## At4g12790 (GPN-loop GTPase 3), Arabidopsis thaliana

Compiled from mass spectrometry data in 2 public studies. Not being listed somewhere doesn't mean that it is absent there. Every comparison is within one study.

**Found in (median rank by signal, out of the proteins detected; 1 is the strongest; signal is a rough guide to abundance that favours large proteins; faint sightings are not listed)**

* whole plant: no. 4100 of 7700 (2 studies, 3300 to 4900)

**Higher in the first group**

* carbon starvation vs control with carbon, in atg5 knockout — Arabidopsis thaliana plants — 1.7× (n=4)
* nitrogen starvation vs control with nitrogen, in atg5 knockout — Arabidopsis thaliana plants — 1.9× (n=4)
* carbon starvation vs control with carbon, in atg7 knockout — Arabidopsis thaliana plants — 1.7× (n=4)
* nitrogen starvation vs control with nitrogen, in atg7 knockout — Arabidopsis thaliana plants — 2.3× (n=4); this study has 2 more such comparisons